## magu-4 (MAGUK family) in Caenorhabditis elegans

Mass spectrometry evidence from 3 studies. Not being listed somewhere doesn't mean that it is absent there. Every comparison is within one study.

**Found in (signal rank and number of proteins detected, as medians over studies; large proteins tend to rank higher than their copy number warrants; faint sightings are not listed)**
young adult; no. 1600 of 4900 (1 study)
whole animal; no. 3000 of 6000 (1 study)

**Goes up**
metformin (100 mM) vs untreated, in wild-type worms — whole wild-type Caenorhabditis elegans worms grown on E. coli — 1.7× (n=3)